## Chlamydomonas reinhardtii CHLRE_16g690450v5 Radial spoke protein 10

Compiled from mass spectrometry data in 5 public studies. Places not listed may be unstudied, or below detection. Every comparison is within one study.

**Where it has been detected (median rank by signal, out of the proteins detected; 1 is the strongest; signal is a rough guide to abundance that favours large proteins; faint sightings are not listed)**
- cultured cells [no. 4100 of 7100 (3 studies, 3500 to 6000)]

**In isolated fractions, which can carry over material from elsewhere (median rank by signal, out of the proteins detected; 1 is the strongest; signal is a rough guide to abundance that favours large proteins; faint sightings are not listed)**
- cilia [no. 100 of 1100 (1 study)]
- cultured cells, cilia [no. 150 of 820 (1 study)]